## leuD1 (3-isopropylmalate dehydratase small subunit), Haloferax volcanii

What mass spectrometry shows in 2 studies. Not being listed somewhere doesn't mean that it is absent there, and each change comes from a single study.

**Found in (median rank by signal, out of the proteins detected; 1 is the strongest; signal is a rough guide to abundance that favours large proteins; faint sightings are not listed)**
cultured cells  #1100 of 2200 (1 study)

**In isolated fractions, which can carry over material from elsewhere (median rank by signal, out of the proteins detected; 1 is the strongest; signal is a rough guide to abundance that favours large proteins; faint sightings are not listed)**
cultured cells, soluble fraction  #330 of 2200 (1 study)
cultured cells, membranes  #640 of 2200 (1 study)